LOC100051370 (Myosin light chain 12B) in Equus caballus [A0A3Q2I4V9]

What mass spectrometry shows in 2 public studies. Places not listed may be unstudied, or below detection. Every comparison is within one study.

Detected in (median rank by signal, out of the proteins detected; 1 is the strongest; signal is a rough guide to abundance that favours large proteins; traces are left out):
• myofibroblasts; #50 of 3200 (1 study)
• left atrium; #1500 of 3100 (1 study)
• left ventricle; #1700 of 2700 (1 study)
• right atrium; #1900 of 3000 (1 study)